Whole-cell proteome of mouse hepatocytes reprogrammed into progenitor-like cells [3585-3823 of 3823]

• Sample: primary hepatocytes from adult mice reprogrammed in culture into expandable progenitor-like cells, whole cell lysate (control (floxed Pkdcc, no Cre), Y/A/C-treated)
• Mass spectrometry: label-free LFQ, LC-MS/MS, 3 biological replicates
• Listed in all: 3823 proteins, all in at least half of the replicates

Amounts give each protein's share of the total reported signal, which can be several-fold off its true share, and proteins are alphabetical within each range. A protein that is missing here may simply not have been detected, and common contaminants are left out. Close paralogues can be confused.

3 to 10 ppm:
Alpha-adducin (Add1); Agrin (Agrn); Aryl hydrocarbon receptor (Ahr); Adenylate kinase isoenzyme 6 (Ak6); Anaphase-promoting complex subunit 1 (Anapc1); Amyloid beta precursor like protein 2 (Aplp2); Rho guanine nucleotide exchange factor 10-like protein (Arhgef10l); AT-rich interactive domain-containing protein 1A (Arid1a); Arsenite methyltransferase (As3mt); Arf-GAP with SH3 domain, ANK repeat and PH domain-containing protein 2 (Asap2); Activating signal cointegrator 1 complex subunit 1 (Ascc1); Arginyl-tRNA--protein transferase 1 (Ate1); BCL2/adenovirus E1B 19 kDa protein-interacting protein 2 (Bnip2); Coiled-coil and C2 domain-containing protein 1A (Cc2d1a); G1/S-specific cyclin-D2 (Ccnd2); Cyclin-K (Ccnk); CD109 antigen (Cd109); Pre-mRNA-processing factor 17 (Cdc40); Parafibromin (Cdc73); Pyrethroid hydrolase Ces2a (Ces2a).
Rab proteins geranylgeranyltransferase component A 1 (Chm); Collagen alpha-1(XII) chain (Col12a1); Collagen alpha-2(IV) chain (Col4a2); Atypical kinase COQ8A, mitochondrial (Coq8a); Cyclic AMP-responsive element-binding protein 1 (Creb1/Atf1); Cathepsin O (Ctso); Cytohesin-1 (Cyth1/Cyth3/Cyth2); DDB1- and CUL4-associated factor 13 (Dcaf13); Probable ATP-dependent RNA helicase DDX47 (Ddx47); Sphingolipid delta(4)-desaturase DES1 (Degs1); Putative pre-mRNA-splicing factor ATP-dependent RNA helicase DHX32 (Dhx32); DnaJ homolog subfamily B member 6 (Dnajb6/Dnajb7); Dymeclin (Dym); Polycomb protein EED (Eed); EH domain-containing protein 2 (Ehd2); Elongator complex protein 3 (Elp3); Band 4.1-like protein 1 (Epb41l1); Endoplasmic reticulum lectin 1 (Erlec1); Nuclease EXOG, mitochondrial (Exog); Fatty acid desaturase 6 (Fads6).
FHF complex subunit HOOK interacting protein 2A (Fhip2a); Peptidyl-prolyl cis-trans isomerase FKBP11 (Fkbp11); Leucine-rich repeat transmembrane protein FLRT3 (Flrt3); Forkhead box protein K1 (Foxk1); Tyrosine-protein kinase FRK (Frk); Polypeptide N-acetylgalactosaminyltransferase 4 (Galnt4); Transcriptional repressor p66 alpha (Gatad2a); Guanylate-binding protein 6 (Gbp6); Ganglioside-induced differentiation-associated protein 2 (Gdap2); Golgi to ER traffic protein 4 homolog (Get4); Bifunctional UDP-N-acetylglucosamine 2-epimerase/N-acetylmannosamine kinase (Gne); Golgin subfamily A member 7 (Golga7); Protein GPR107 (Gpr107); G-protein coupled receptor 39 (Gpr39); Growth factor receptor-bound protein 10 (Grb10); Growth factor receptor-bound protein 14 (Grb14); General transcription factor IIIC, polypeptide 3 (Gtf3c3); H-2 class I histocompatibility antigen, Q10 alpha chain (H2-Q10); Serine protease HTRA1 (Htra1); Intraflagellar transport protein 122 homolog (Ift122).
SOSS complex subunit C (Inip); Phosphatidylinositol 3,4,5-trisphosphate 5-phosphatase 2 (Inppl1); Interferon regulatory factor 2-binding protein 1 (Irf2bp1); Probable E3 ubiquitin-protein ligase IRF2BPL (Irf2bpl); Pre-mRNA-splicing factor ISY1 homolog (Isy1); T-cell immunomodulatory protein (Itfg1); Integrin beta-5 (Itgb5); Laminin subunit beta-1 (Lamb1); Inner nuclear membrane protein Man1 (Lemd3); DNA ligase 3 (Lig3); Lipoprotein lipase (Lpl); Leucine-rich repeat-containing protein 1 (Lrrc1); Volume-regulated anion channel subunit LRRC8A (Lrrc8a); Leucine zipper protein 1 (Luzp1); Microtubule-associated protein RP/EB family member 2 (Mapre2); Mutated in colorectal cancers (Mcc); Mitochondrial calcium uniporter regulator 1 (Mcur1); Hepatocyte growth factor receptor (Met); tRNA (guanine-N(7)-)-methyltransferase (Mettl1); Methyltransferase like 27 (Mettl27).
Multiple inositol polyphosphate phosphatase 1 (Minpp1); MOB kinase activator 2 (Mob2); Myotubularin (Mtm1); Poly(A) RNA polymerase, mitochondrial (Mtpap); Neurochondrin (Ncdn); Protein NDRG3 (Ndrg3); Serine/threonine-protein kinase Nek6 (Nek6); Nidogen-1 (Nid1); Nitric oxide synthase-interacting protein (Nosip); Cancer-related nucleoside-triphosphatase homolog (Ntpcr); Mitochondrial coenzyme A diphosphatase NUDT8 (Nudt8); Oxysterol-binding protein-related protein 8 (Osbpl8); Phosphofurin acidic cluster sorting protein 1 (Pacs1); Protein mono-ADP-ribosyltransferase PARP10 (Parp10); Phosducin-like protein (Pdcl); Polyhomeotic-like protein 2 (Phc2); Phytanoyl-CoA dioxygenase, peroxisomal (Phyh); Phosphatidylinositol 5-phosphate 4-kinase type-2 alpha (Pip4k2a/Pip4k2b); Serine/threonine-protein phosphatase 2A 55 kDa regulatory subunit B delta isoform (Ppp2r2d); Protein phosphatase PTC7 homolog (Pptc7).
5'-AMP-activated protein kinase catalytic subunit alpha-2 (Prkaa2); Serine/threonine-protein kinase D3 (Prkd3); PH and SEC7 domain-containing protein 3 (Psd3); Protein-tyrosine kinase 2-beta (Ptk2b); Pseudouridylate synthase 7 homolog (Pus7); Uncharacterized protein CXorf38 homolog (Q8C5K5); UPF0415 protein C7orf25 homolog (Q91WD4); Sulfhydryl oxidase 1 (Qsox1); Ras association domain-containing protein 6 (Rassf6); Retinoblastoma-binding protein 5 (Rbbp5); E3 ubiquitin-protein ligase RBBP6 (Rbbp6); RNA-binding protein 28 (Rbm28); Regulator of MON1-CCZ1 complex (Rmc1); Regulator of microtubule dynamics protein 2 (Rmdn2); E3 ubiquitin-protein ligase RNF181 (Rnf181); Protein SAAL1 (Saal1); Scaffold attachment factor B2 (Safb2); SAP30-binding protein (Sap30bp); Sec1 family domain-containing protein 2 (Scfd2); Succinate dehydrogenase assembly factor 2, mitochondrial (Sdhaf2).
SEC14-like protein 2 (Sec14l2); Semaphorin-4B (Sema4b); Septin-10 (Septin10); Glia-derived nexin (Serpine2); Pigment epithelium-derived factor (Serpinf1); Swi5-dependent recombination DNA repair protein 1 homolog (Sfr1); Signal-induced proliferation-associated 1-like protein 3 (Sipa1l3); Mitochondrial nicotinamide adenine dinucleotide transporter SLC25A51 (Slc25a51); Long-chain fatty acid transport protein 4 (Slc27a4); Sodium-coupled neutral amino acid symporter 2 (Slc38a2); Solute carrier family 22 member 18 (Slc67a1); Sodium- and chloride-dependent creatine transporter 1 (Slc6a8); Sarcolemmal membrane-associated protein (Slmap); SWI/SNF-related matrix-associated actin-dependent regulator of chromatin subfamily A containing DEAD/H box 1 (Smarcad1); Sphingomyelin phosphodiesterase 4 (Smpd4); Sorting nexin-33 (Snx33); Sortilin (Sort1); SPRY domain-containing protein 7 (Spryd7); CMP-N-acetylneuraminate-beta-galactosamide-alpha-2,3-sialyltransferase 1 (St3gal1); CST complex subunit STN1 (Stn1).
Serine/threonine-protein kinase TAO1 (Taok1); Tax1-binding protein 1 homolog (Tax1bp1); TBC1 domain family member 22A (Tbc1d22a); Transducin beta-like protein 2 (Tbl2); TRPM8 channel-associated factor 2 (Tcaf2); Telomere length regulation protein TEL2 homolog (Telo2); Testis-expressed protein 10 (Tex10); THO complex subunit 2 (Thoc2); Cytotoxic granule associated RNA binding protein TIA1 (Tia1); Transmembrane protein 245 (Tmem245); Mechanosensitive cation channel TMEM63B (Tmem63b); Tumor protein D53 (Tpd52l1); Trafficking protein particle complex subunit 5 (Trappc5); Tripartite motif-containing protein 2 (Trim2); tRNA (adenine(58)-N(1))-methyltransferase catalytic subunit TRMT61A (Trmt61a); Gamma-tubulin complex component 4 (Tubgcp4); Twisted gastrulation protein homolog 1 (Twsg1); Ubiquitin-like protein 7 (Ubl7); Upstream-binding protein 1 (Ubp1); UBX domain-containing protein 6 (Ubxn6).
UDP-glucuronosyltransferase 2A3 (Ugt2a3); UDP-glucuronosyltransferase (Ugt2b1); Ubiquitin carboxyl-terminal hydrolase 3 (Usp3); Vacuolar protein sorting-associated protein 37B (Vps37b); Vam6/Vps39-like protein (Vps39); Syndetin (Vps50); Serine/threonine-protein kinase VRK3 (Vrk3); WD repeat-containing protein 3 (Wdr3); YTH domain-containing family protein 1 (Ythdf1); Zinc finger SWIM domain-containing protein 8 (Zswim8); Outer kinetochore KNL1 complex subunit ZWINT (Zwint).

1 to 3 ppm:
Rho guanine nucleotide exchange factor 5 (Arhgef5); Bromodomain-containing protein 2 (Brd2); Soluble calcium-activated nucleotidase 1 (Cant1); Cyclin-T1 (Ccnt1); Complement factor B (Cfb); Calsyntenin-1 (Clstn1); Collagen alpha-1(I) chain (Col1a1); Macrophage colony-stimulating factor 1 (Csf1); Putative ATP-dependent RNA helicase DHX57 (Dhx57); DnaJ homolog subfamily B member 9 (Dnajb9); EGF-containing fibulin-like extracellular matrix protein 2 (Efemp2); Exostosin-2 (Ext2); F-box only protein 3 (Fbxo3); Peptidyl-prolyl cis-trans isomerase FKBP7 (Fkbp7); Follistatin (Fst); Gamma-aminobutyric acid receptor-associated protein-like 2 (Gabarapl2); Polypeptide N-acetylgalactosaminyltransferase 10 (Galnt10); Transcriptional repressor p66-beta (Gatad2b).
GTP cyclohydrolase 1 (Gch1); Phosphatidylinositol-glycan-specific phospholipase D (Gpld1); General transcription factor IIH subunit 2 (Gtf2h2); Hepatocyte nuclear factor 1-alpha (Hnf1a); Hyaluronidase-1 (Hyal1); Integrator complex subunit 14 (Ints14); HMW kininogen-II (Kng2); Protein LSM14 homolog B (Lsm14b); Latent-transforming growth factor beta-binding protein 1 (Ltbp1); Latent-transforming growth factor beta-binding protein 3 (Ltbp3); Mannosyl-oligosaccharide 1,2-alpha-mannosidase IA (Man1a1); N6-Methyl-AMP deaminase (Mapda); RNA N(6)-adenosine-methyltransferase METTL16 (Mettl16); Matrix metalloproteinase-19 (Mmp19); ATPase MORC2B (Morc2b); Major urinary protein 20 (Mup20); Neogenin (Neo1); Nucleolar protein 11 (Nol11).
COUP transcription factor 2 (Nr2f2/Nr2f1); Peptidyl-glycine alpha-amidating monooxygenase (Pam); Poly(rC)-binding protein 3 (Pcbp3); Protein RRP5 homolog (Pdcd11); [Pyruvate dehydrogenase (acetyl-transferring)] kinase isozyme 2, mitochondrial (Pdk2); Sister chromatid cohesion protein PDS5 homolog A (Pds5a); PHD finger protein 3 (Phf3); N-fatty-acyl-amino acid synthase/hydrolase PM20D1 (Pm20d1); Protein kinase C alpha type (Prkca); Inactive tyrosine-protein kinase 7 (Ptk7); Glutaminyl-peptide cyclotransferase (Qpct); Rab9 effector protein with kelch motifs (Rabepk); Cis-retinol/3alpha hydroxysterol short-chain dehydrogenase-like protein (Rdh16f2); Serine protease inhibitor A3N (Serpina3n); Tyrosine-protein phosphatase non-receptor type substrate 1 (Sirpa); Mothers against decapentaplegic homolog 3 (Smad3); Guanine nucleotide exchange protein SMCR8 (Smcr8); Alpha-synuclein (Snca).
Metalloproteinase inhibitor 2 (Timp2); Trafficking protein particle complex subunit 6B (Trappc6b); Tetratricopeptide repeat protein 21B (Ttc21b); Ubiquitin carboxyl-terminal hydrolase 19 (Usp19); Vasorin (Vasn); Zinc finger protein 2 (Zfp931).

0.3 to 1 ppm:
Adipocyte enhancer-binding protein 1 (Aebp1); Afamin (Afm); Insulin-like growth factor-binding protein 2 (Igfbp2); Inhibin beta A chain (Inhba); Inactive serine protease PAMR1 (Pamr1); Transcobalamin-2 (Tcn2); Thrombospondin-1 (Thbs1).

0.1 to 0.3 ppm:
Lipopolysaccharide-binding protein (Lbp).